Slco1a4 (Solute carrier organic anion transporter family member 1A4) in Rattus norvegicus

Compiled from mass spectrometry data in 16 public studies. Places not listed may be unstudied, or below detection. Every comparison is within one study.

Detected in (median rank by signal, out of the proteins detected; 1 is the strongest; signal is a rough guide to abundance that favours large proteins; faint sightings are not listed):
• primary hepatocytes — rank 860 of 2200 (1 study)
• liver — rank 990 of 2800 (13 studies, middle half 840 to 1300)
• cochlea — rank 1400 of 2000 (1 study)
• kidney — rank 1700 of 2900 (1 study)

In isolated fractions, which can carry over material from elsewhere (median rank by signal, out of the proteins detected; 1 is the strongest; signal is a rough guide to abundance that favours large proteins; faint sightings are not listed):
• liver, microsomes — rank 880 of 5400 (1 study)

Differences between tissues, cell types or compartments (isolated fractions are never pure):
• brain vs liver, in Rattus norvegicus: quantified only in liver (n=3)
• kidney vs liver, in Rattus norvegicus: quantified only in liver (n=3)
• testis vs liver, in Rattus norvegicus: quantified only in liver (n=3)